# Arabidopsis thaliana Long chain acyl-CoA synthetase 3 (LACS3)

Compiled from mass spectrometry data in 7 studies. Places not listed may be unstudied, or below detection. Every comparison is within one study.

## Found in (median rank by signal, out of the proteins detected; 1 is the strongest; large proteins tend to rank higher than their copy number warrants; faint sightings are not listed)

- shoot — no. 2600 of 6000 (3 studies, 2500 to 2900)
- root — no. 2900 of 6600 (5 studies, 2100 to 4600)
- leaf epidermis — no. 2300 of 3700 (1 study)
- leaf epidermis (Arabidopsis thaliana with Fusarium graminearum) — no. 2300 of 3600 (1 study)

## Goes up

- Arabidopsis thaliana Col-0 plants | nitrogen starvation vs control with nitrogen | quantified only in nitrogen starvation (n=4)

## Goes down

- roots of 14-day-old Arabidopsis thaliana seedlings grown on MS Gelzan plates | proUBQ10::sfGFP-MfnG (OMY-producing) vs wild type | 6x (n=3)